## Arabidopsis thaliana PHT1-1, Inorganic phosphate transporter 1-1

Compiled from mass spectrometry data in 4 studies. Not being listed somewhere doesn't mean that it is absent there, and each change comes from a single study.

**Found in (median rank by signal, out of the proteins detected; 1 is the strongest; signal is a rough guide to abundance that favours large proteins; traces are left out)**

  root [no. 980 of 4800 (3 studies, 960 to 3100)]

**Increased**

  roots of 11-day-old Arabidopsis thaliana seedlings; 10 mM KNO3 vs 1 mM KNO3, in Col-0 wild type: 4.9x (n=4)
  roots of 11-day-old Arabidopsis thaliana seedlings; 10 mM KNO3 vs 1 mM KNO3, in nlp7 mutant: 2.8x (n=4)
  roots of 11-day-old Arabidopsis thaliana seedlings; 10 mM KNO3 vs 1 mM KNO3, in anac mutant: 4.3x (n=3)

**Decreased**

  Arabidopsis thaliana plants; carbon starvation vs control with carbon, in atg5 knockout: quantified only in atg5 control (n=4)
  Arabidopsis thaliana plants; carbon starvation vs control with carbon, in atg8 nine-gene mutant: quantified only in atg8 control (n=4)